Proteome of the Tasmanian devil DFT1 tumour cell line C5065 in culture [1-268 of 7511]

Devil Facial Tumour 1 (DFT1) is a transmissible cancer of Schwann-cell origin that spreads between Tasmanian devils by biting, and its growth depends on ERBB receptor tyrosine kinase signalling. This sample is whole-cell lysate from the untreated parental C5065 line, which was established from a wild devil's tumour and grown in culture.

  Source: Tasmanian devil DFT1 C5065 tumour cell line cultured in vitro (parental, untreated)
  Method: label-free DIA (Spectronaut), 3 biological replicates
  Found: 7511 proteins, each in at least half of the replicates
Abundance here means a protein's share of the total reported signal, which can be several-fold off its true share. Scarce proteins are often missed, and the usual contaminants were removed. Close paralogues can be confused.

1. Vimentin (VIM) [49000 ppm]
2. Histone H4 (LOC111719354) [44000 ppm]
3. Actin alpha 2, smooth muscle (ACTA2) [25000 ppm]
4. Histone H2B (A0A7N4PZ48) [24000 ppm]
5. Histone H2A/H2B/H3 domain-containing protein (LOC116423422) [22000 ppm]
6. H15 domain-containing protein (LOC100926570) [18000 ppm]
7. Histone H2A (LOC100928381) [16000 ppm]
8. Actin beta (ACTB) [16000 ppm]
9. Peptidyl-prolyl cis-trans isomerase (PPIA) [9000 ppm]
10. Elongation factor 1-alpha (EEF1A1) [8500 ppm]
11. ATP synthase subunit beta (ATP5F1B) [7900 ppm]
12. Ubiquitin-ribosomal protein eL40 fusion protein (UBA52) [7500 ppm]
13. Dihydropyrimidinase like 5 (DPYSL5) [6800 ppm]
14. Tubulin alpha chain (TUBA1A) [6300 ppm]
15. Heterogeneous nuclear ribonucleoproteins A2/B1 (HNRNPA2B1) [6300 ppm]
16. Glyceraldehyde-3-phosphate dehydrogenase (GAPDH) [6000 ppm]
17. Heat shock protein family A (Hsp70) member 8 (HSPA8) [5900 ppm]
18. Heat shock protein 90 alpha family class B member 1 (HSP90AB1) [5800 ppm]
19. Tubulin beta chain (TUBB2B) [5800 ppm]
20. Annexin (ANXA2) [5000 ppm]
21. ADP/ATP translocase (SLC25A6) [4600 ppm]
22. Fructose-bisphosphate aldolase (ALDOC) [4400 ppm]
23. Peptidyl-prolyl cis-trans isomerase (PPIF) [4400 ppm]
24. Heterogeneous nuclear ribonucleoprotein A1 (HNRNPA1) [4300 ppm]
25. Tubulin beta class I (TUBB) [4200 ppm]
26. ATP synthase subunit alpha (G3W270) [4200 ppm]
27. H15 domain-containing protein (LOC100928641) [4100 ppm]
28. Pyruvate kinase (PKM) [4000 ppm]
29. Heat shock protein 90 beta family member 1 (HSP90B1) [3900 ppm]
30. Phosphoglycerate kinase (PGK1) [3900 ppm]
31. Lamin A/C (LMNA) [3700 ppm]
32. ATP synthase subunit alpha (ATP5F1A) [3600 ppm]
33. 10 kDa heat shock protein, mitochondrial (HSPE1) [3600 ppm]
34. Tyrosine 3-monooxygenase/tryptophan 5-monooxygenase activation protein zeta (YWHAZ) [3500 ppm]
35. Thioredoxin domain-containing protein (PRDX1) [3400 ppm]
36. Malate dehydrogenase (MDH2) [3400 ppm]
37. phosphopyruvate hydratase (LOC100924827) [3400 ppm]
38. Radixin (RDX) [3300 ppm]
39. Nucleoside diphosphate kinase (LOC105750365) [3000 ppm]
40. Phosphoglycerate mutase (PGAM1) [2900 ppm]
41. Filamin B (FLNB) [2900 ppm]
42. Small ribosomal subunit protein uS13 (LOC100931606) [2900 ppm]
43. Triosephosphate isomerase (TPI1) [2900 ppm]
44. Superoxide dismutase (SOD1) [2800 ppm]
45. Isocitrate dehydrogenase (IDH2) [2700 ppm]
46. ATP-dependent RNA helicase (EIF4A2) [2600 ppm]
47. Cofilin 1 (CFL1) [2600 ppm]
48. Desmin (DES) [2500 ppm]
49. Fructose-bisphosphate aldolase (ALDOA) [2500 ppm]
50. Adenosine deaminase RNA specific (ADAR) [2500 ppm]
51. IF rod domain-containing protein (NES) [2400 ppm]
52. Cellular retinoic acid binding protein 1 (CRABP1) [2400 ppm]
53. GTP-binding nuclear protein Ran (LOC100916523) [2400 ppm]
54. Thioredoxin domain-containing protein (LOC100928003) [2300 ppm]
55. 40S ribosomal protein S25 (LOC100914101) [2200 ppm]
56. Large ribosomal subunit protein uL15 (RPL27A) [2200 ppm]
57. Tubulin alpha chain (TUBA1C) [2100 ppm]
58. Annexin (ANXA6) [2100 ppm]
59. Phosphatidylethanolamine binding protein 1 (PEBP1) [2000 ppm]
60. Solute carrier family 25 member 3 (SLC25A3) [2000 ppm]
61. Ubiquitin-like domain-containing protein (FAU) [2000 ppm]
62. Calreticulin (CALR) [2000 ppm]
63. Small ribosomal subunit protein uS4 (RPS9) [2000 ppm]
64. 14-3-3 domain-containing protein (YWHAE) [1900 ppm]
65. L-lactate dehydrogenase (LDHA) [1800 ppm]
66. 60S ribosomal protein L18a (A0A7N4NLZ8) [1700 ppm]
67. Tropomyosin 4 (TPM4) [1700 ppm]
68. Small ribosomal subunit protein RACK1 (RACK1) [1700 ppm]
69. 60 kDa heat shock protein, mitochondrial (HSPD1) [1700 ppm]
70. Heterogeneous nuclear ribonucleoprotein U (HNRNPU) [1600 ppm]
71. Prohibitin (PHB1) [1600 ppm]
72. RRM domain-containing protein (NCL) [1600 ppm]
73. Peroxiredoxin-6 (PRDX6) [1600 ppm]
74. RRM domain-containing protein (LOC100919292) [1600 ppm]
75. Tubulin beta chain (TUBB3) [1600 ppm]
76. Eukaryotic translation elongation factor 2 (EEF2) [1600 ppm]
77. Clathrin heavy chain (CLTC) [1600 ppm]
78. Stress-70 protein, mitochondrial (HSPA9) [1500 ppm]
79. Heterogeneous nuclear ribonucleoprotein K (HNRNPK) [1500 ppm]
80. Large ribosomal subunit protein uL4 (RPL4) [1500 ppm]
81. Actin beta like 2 (ACTBL2) [1500 ppm]
82. Voltage dependent anion channel 1 (VDAC1) [1500 ppm]
83. Prohibitin (PHB2) [1400 ppm]
84. Phosphoinositide phospholipase C (PLCH2) [1400 ppm]
85. T-complex protein 1 subunit theta (CCT8) [1400 ppm]
86. Large ribosomal subunit protein eL14 (RPL14) [1400 ppm]
87. Histone H2A (H2AZ1) [1400 ppm]
88. Destrin, actin depolymerizing factor (DSTN) [1400 ppm]
89. 78 kDa glucose-regulated protein (HSPA5) [1400 ppm]
90. Amidohydrolase-related domain-containing protein (DPYSL2) [1300 ppm]
91. Small ribosomal subunit protein uS3 (RPS3) [1300 ppm]
92. IF rod domain-containing protein (LOC100931075) [1300 ppm]
93. Protein disulfide-isomerase A6 (PDIA6) [1300 ppm]
94. Synaptotagmin binding cytoplasmic RNA interacting protein (SYNCRIP) [1300 ppm]
95. Malate dehydrogenase (MDH1) [1300 ppm]
96. 60S ribosomal protein L13 (RPL13) [1300 ppm]
97. Peroxiredoxin 3 (PRDX3) [1300 ppm]
98. Acidic leucine-rich nuclear phosphoprotein 32 family member (ANP32A) [1300 ppm]
99. Sidoreflexin (SFXN1) [1300 ppm]
100. ATP synthase subunit gamma (ATP5F1C) [1200 ppm]
101. Cold-inducible RNA-binding protein (CIRBP) [1200 ppm]
102. Ornithine aminotransferase (OAT) [1200 ppm]
103. E1 ubiquitin-activating enzyme (UBA1) [1200 ppm]
104. Protein disulfide-isomerase (PDIA3) [1200 ppm]
105. Tubulin alpha chain (LOC100920562) [1200 ppm]
106. Protein disulfide-isomerase (P4HB) [1200 ppm]
107. 40S ribosomal protein S8 (RPS8) [1200 ppm]
108. RNA helicase (DDX39B) [1200 ppm]
109. Heterogeneous nuclear ribonucleoprotein A/B (HNRNPAB) [1200 ppm]
110. FUS RNA binding protein (FUS) [1200 ppm]
111. Small ribosomal subunit protein uS8 (RPS15A) [1200 ppm]
112. K Homology domain-containing protein (PCBP2) [1200 ppm]
113. Small ribosomal subunit protein uS2 (RPSA) [1200 ppm]
114. 116 kDa U5 small nuclear ribonucleoprotein component (EFTUD2) [1200 ppm]
115. Glucose-6-phosphate isomerase (GPI) [1100 ppm]
116. Ribosomal protein L26 (RPL26) [1100 ppm]
117. Calcium-transporting ATPase (ATP2A2) [1100 ppm]
118. Large ribosomal subunit protein uL11 (RPL12) [1100 ppm]
119. HMG box domain-containing protein (HMGB1) [1100 ppm]
120. H15 domain-containing protein (LOC100934627) [1100 ppm]
121. SET binding factor 1 (SBF1) [1100 ppm]
122. Large ribosomal subunit protein P2 (RPLP2) [1100 ppm]
123. Small ribosomal subunit protein eS28 (RPS28) [1100 ppm]
124. T-complex protein 1 subunit gamma (CCT3) [1100 ppm]
125. Uncharacterized protein (VDAC2) [1100 ppm]
126. Peroxiredoxin 2 (PRDX2) [1100 ppm]
127. DNA helicase (CHD6) [1000 ppm]
128. RRM domain-containing protein (HNRNPDL) [1000 ppm]
129. Small ribosomal subunit protein uS15 (RPS13) [1000 ppm]
130. Nucleophosmin (NPM1) [1000 ppm]
131. Annexin (ANXA1) [1000 ppm]
132. Activated RNA polymerase II transcriptional coactivator p15 (SUB1) [1000 ppm]
133. Small ribosomal subunit protein uS10 (RPS20) [1000 ppm]
134. RAB8A, member RAS oncogene family (RAB8A) [1000 ppm]
135. Polyadenylate-binding protein (PABPC1) [1000 ppm]
136. Eukaryotic translation initiation factor 5A (EIF5A) [1000 ppm]
137. Aldo-keto reductase family 1 member B (AKR1B1) [1000 ppm]
138. Lamin B2 (LMNB2) [990 ppm]
139. RNA helicase (DDX17) [990 ppm]
140. Annexin (ANXA5) [990 ppm]
141. RRM domain-containing protein (LOC100934901) [980 ppm]
142. Heterogeneous nuclear ribonucleoprotein H3 (HNRNPH3) [980 ppm]
143. 60S ribosomal protein L7a (RPL7A) [980 ppm]
144. ACB domain-containing protein (DBI) [980 ppm]
145. Macrophage migration inhibitory factor (MIF) [970 ppm]
146. Non-POU domain containing octamer binding (NONO) [970 ppm]
147. Ribosomal protein S16 (RPS16) [960 ppm]
148. Protein S100-A6 (S100A6) [960 ppm]
149. T-complex protein 1 subunit alpha (TCP1) [950 ppm]
150. Ribosomal protein L24 (RPL24) [950 ppm]
151. Tubulin beta chain (TUBB4B) [950 ppm]
152. Ubiquitin-like domain-containing protein (SUMO2) [940 ppm]
153. Serpin H1 (SERPINH1) [940 ppm]
154. Aspartate aminotransferase (GOT2) [940 ppm]
155. Aconitate hydratase, mitochondrial (ACO2) [930 ppm]
156. D-3-phosphoglycerate dehydrogenase (PHGDH) [930 ppm]
157. Large ribosomal subunit protein eL6 (LOC100930325) [930 ppm]
158. 40S ribosomal protein S12 (RPS12) [920 ppm]
159. Transketolase signature 1 domain-containing protein (TKT) [920 ppm]
160. Heat shock protein 90 alpha family class A member 1 (HSP90AA1) [920 ppm]
161. RNA helicase (EIF4A3) [910 ppm]
162. Large ribosomal subunit protein uL14 (RPL23) [910 ppm]
163. EF-hand domain-containing protein (MYL6) [910 ppm]
164. Plectin (PLEC) [910 ppm]
165. Large ribosomal subunit protein uL29 (RPL35) [910 ppm]
166. Fascin (FSCN1) [910 ppm]
167. Ribosomal protein S10 (RPS10) [900 ppm]
168. T-complex protein 1 subunit delta (CCT4) [900 ppm]
169. Ras homolog family member A (RHOA) [900 ppm]
170. Dolichyl-diphosphooligosaccharide--protein glycosyltransferase 48 kDa subunit (DDOST) [890 ppm]
171. Tropomyosin 3 (TPM3) [890 ppm]
172. 40S ribosomal protein S7 (RPS7) [890 ppm]
173. Pyruvate dehydrogenase E1 component subunit alpha (PDHA1) [890 ppm]
174. Citrate synthase (CS) [890 ppm]
175. Ribosomal protein lateral stalk subunit P1 (LOC100926602) [890 ppm]
176. Cytosol aminopeptidase (LAP3) [880 ppm]
177. Parathymosin (PTMS) [880 ppm]
178. Glyceraldehyde 3-phosphate dehydrogenase NAD(P) binding domain-containing protein (GAPDHS) [880 ppm]
179. AHNAK nucleoprotein (AHNAK) [880 ppm]
180. Spermidine synthase (SRM) [870 ppm]
181. Heterogeneous nuclear ribonucleoprotein A3 (HNRNPA3) [870 ppm]
182. Small ribosomal subunit protein eS1 (RPS3A) [870 ppm]
183. Dihydrolipoyllysine-residue succinyltransferase component of 2-oxoglutarate dehydrogenase complex, mitochondrial (DLST) [860 ppm]
184. Ribosomal protein (RPL10A) [850 ppm]
185. Large ribosomal subunit protein eL31 (RPL31) [850 ppm]
186. Protein S100 (S100A11) [850 ppm]
187. 60S ribosomal protein L36 (RPL36) [850 ppm]
188. Myosin heavy chain 9 (MYH9) [850 ppm]
189. Small ribosomal subunit protein uS5 (RPS2) [850 ppm]
190. 60S acidic ribosomal protein P0 (RPLP0) [840 ppm]
191. RRM domain-containing protein (SFPQ) [840 ppm]
192. Sodium/potassium-transporting ATPase subunit alpha (ATP1A1) [840 ppm]
193. Ubiquitin conjugating enzyme E2 N (UBE2N) [840 ppm]
194. Large ribosomal subunit protein uL2 (RPL8) [830 ppm]
195. Calcium-transporting ATPase (ATP2A1) [830 ppm]
196. Fatty acid binding protein 5 (FABP5) [830 ppm]
197. Large ribosomal subunit protein uL15/eL18 domain-containing protein (RPL18) [820 ppm]
198. Peptidyl-prolyl cis-trans isomerase (PPIB) [820 ppm]
199. MacroH2A.1 histone (MACROH2A1) [820 ppm]
200. ADP-ribosylation factor (ARF4) [810 ppm]
201. ATP synthase subunit b (ATP5PB) [810 ppm]
202. Large ribosomal subunit protein uL13 (RPL13A) [810 ppm]
203. Glucosidase 2 subunit beta (PRKCSH) [800 ppm]
204. Serine hydroxymethyltransferase (SHMT2) [800 ppm]
205. Coatomer subunit alpha (COPA) [800 ppm]
206. Cytochrome b5 heme-binding domain-containing protein (PGRMC1) [790 ppm]
207. Tetraspanin (CD63) [790 ppm]
208. Aspartate--tRNA ligase, cytoplasmic (DARS1) [780 ppm]
209. Heterogeneous nuclear ribonucleoprotein M (HNRNPM) [780 ppm]
210. Small nuclear ribonucleoprotein Sm D3 (SNRPD3) [770 ppm]
211. Large ribosomal subunit protein uL22 (LOC100918000) [770 ppm]
212. Actinin alpha 4 (ACTN4) [760 ppm]
213. UDP glycosyltransferase 8 (UGT8) [750 ppm]
214. peptidylprolyl isomerase (FKBP1A) [750 ppm]
215. Ribosomal protein S19 (RPS19) [750 ppm]
216. Thymopoietin (TMPO) [750 ppm]
217. Small ribosomal subunit protein uS7 domain-containing protein (RPS5) [740 ppm]
218. WD repeat domain 87 (LOC100925005) [740 ppm]
219. Ribosomal protein L7 (RPL7) [740 ppm]
220. Ubiquinol-cytochrome c reductase core protein 1 (LOC100919227) [720 ppm]
221. Eukaryotic translation elongation factor 1 delta (EEF1D) [710 ppm]
222. Myosin heavy chain 7 (MYH7) [710 ppm]
223. Tubulin beta chain (TUBB6) [700 ppm]
224. Actinin alpha 1 (ACTN1) [700 ppm]
225. peptidylprolyl isomerase (RND1) [700 ppm]
226. Insulin like growth factor 2 receptor (IGF2R) [690 ppm]
227. 14-3-3 protein theta (YWHAQ) [690 ppm]
228. STI1 domain-containing protein (ST13) [690 ppm]
229. Vesicle amine transport 1 (VAT1) [680 ppm]
230. Large ribosomal subunit protein eL38 (RPL38) [680 ppm]
231. ATP-dependent RNA helicase (EIF4A1) [670 ppm]
232. Spectrin alpha, non-erythrocytic 1 (SPTAN1) [670 ppm]
233. Aspartate aminotransferase (GOT1) [670 ppm]
234. Elongation factor Tu (TUFM) [670 ppm]
235. Tropomyosin 1 (TPM1) [670 ppm]
236. Spectrin beta chain (SPTBN1) [660 ppm]
237. 40S ribosomal protein S4 (LOC100928280) [660 ppm]
238. Heat shock protein family A (Hsp70) member 2 (HSPA2) [660 ppm]
239. RNA helicase (DDX3X) [660 ppm]
240. SET nuclear proto-oncogene (SET) [660 ppm]
241. K Homology domain-containing protein (FUBP1) [650 ppm]
242. Chaperonin containing TCP1 subunit 6B (LOC100916735) [650 ppm]
243. Elongation factor 1-gamma (EEF1G) [650 ppm]
244. Protein S100 (S100A16) [650 ppm, found in 2 of 3]
245. Transgelin (TAGLN2) [650 ppm]
246. Prostaglandin E synthase 3 (PTGES3) [650 ppm]
247. Galectin (LOC100923802) [640 ppm]
248. Isocitrate dehydrogenase (IDH3A) [640 ppm]
249. Glucosidase II alpha subunit (GANAB) [640 ppm]
250. Stress induced phosphoprotein 1 (STIP1) [640 ppm]
251. small monomeric GTPase (RAP1B) [630 ppm]
252. Protein S100-A10 (S100A10) [630 ppm]
253. protein deglycase (PARK7) [630 ppm]
254. Dolichyl-diphosphooligosaccharide--protein glycosyltransferase subunit 1 (RPN1) [630 ppm]
255. G protein subunit alpha i1 (GNAI1) [610 ppm]
256. Calnexin (CANX) [610 ppm]
257. Heterogeneous nuclear ribonucleoprotein C (HNRNPC) [610 ppm]
258. Serine and arginine rich splicing factor 3 (SRSF3) [610 ppm]
259. Cytochrome c domain-containing protein (LOC111721251) [610 ppm]
260. Cystatin B (CSTB) [610 ppm]
261. PRA1 family protein (ARL6IP5) [600 ppm]
262. Hydroxyacyl-CoA dehydrogenase trifunctional multienzyme complex subunit beta (HADHB) [600 ppm]
263. Splicing factor U2AF subunit (U2AF2) [600 ppm]
264. Calponin (CNN2) [600 ppm]
265. Delta-1-pyrroline-5-carboxylate synthase (ALDH18A1) [590 ppm]
266. Histone H2A (LOC100914215) [580 ppm]
267. proton-translocating NAD(P)(+) transhydrogenase (NNT) [580 ppm]
268. Large ribosomal subunit protein uL5 (RPL11) [580 ppm]

Vimentin, core histones and smooth muscle actin sit at the top, as expected for a cultured mesenchymal-like tumour line. Nestin and dihydropyrimidinase-like 5, which are often found in neural precursor-like cells, also rank high, alongside the usual glycolytic enzymes, chaperones and tubulins.